# FKBP2 – peptidylprolyl isomerase in Sus scrofa

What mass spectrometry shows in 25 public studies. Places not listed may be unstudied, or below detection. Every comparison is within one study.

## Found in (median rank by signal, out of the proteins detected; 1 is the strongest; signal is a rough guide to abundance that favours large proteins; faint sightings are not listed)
• pituitary gland | no. 170 of 6400 (1 study)
• pancreas | no. 490 of 6500 (2 studies, 110 to 860)
• lung | no. 480 of 4600 (1 study)
• liver | no. 450 of 3700 (2 studies, 130 to 770)
• stomach pylorus | no. 530 of 3000 (1 study)
• heart left ventricle | no. 640 of 3500 (1 study)
• skeletal muscle | no. 680 of 3000 (1 study)
• distal colon | no. 730 of 3200 (1 study)
• lung | no. 880 of 4200 (2 studies, 640 to 1100)
• jejunum | no. 930 of 3500 (1 study)
• cecum | no. 980 of 3500 (1 study)
• anterior pituitary cells | no. 1400 of 6400 (1 study)
• duodenum | no. 1000 of 3500 (1 study)
• heart | no. 890 of 2400 (1 study)
• longissimus dorsi muscle | no. 1400 of 5100 (1 study)
• proximal colon | no. 1200 of 3500 (1 study)
• cerebral cortex | no. 1400 of 4600 (1 study)
• jejunum | no. 760 of 1300 (1 study)
• caudate nucleus | no. 1500 of 5100 (1 study)
• lung lower lobe | no. 1200 of 3200 (1 study)
• glomerulus | no. 870 of 1400 (1 study)
• vocal fold | no. 980 of 1600 (1 study)
• lung upper lobe | no. 1400 of 2900 (1 study)
• stomach fundus | no. 1300 of 2400 (1 study)
• peripheral blood mononuclear cells | no. 1400 of 2800 (1 study)
• kidney | no. 1500 of 3300 (1 study)
• pancreatic ductal organoids | no. 2500 of 8300 (1 study)
• ileum | no. 1600 of 3300 (1 study)
• endometrium | no. 2000 of 5100 (1 study)
• granulosa cells | no. 2400 of 4300 (1 study)

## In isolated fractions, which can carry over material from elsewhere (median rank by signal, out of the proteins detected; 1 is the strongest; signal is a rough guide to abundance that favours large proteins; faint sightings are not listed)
• liver, microsomes | no. 370 of 1800 (1 study)